# GLYMA_03G146100 – Activator of Hsp90 ATPase AHSA1-like N-terminal domain-containing protein in Glycine max

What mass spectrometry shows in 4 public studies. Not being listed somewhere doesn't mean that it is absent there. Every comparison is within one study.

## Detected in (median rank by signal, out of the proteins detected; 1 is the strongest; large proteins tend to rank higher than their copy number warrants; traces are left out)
  seed | rank 750 of 3500 (1 study)
  root | rank 1000 of 5500 (1 study)
  radicle | rank 1100 of 3100 (1 study)
  leaf | rank 3500 of 7200 (1 study)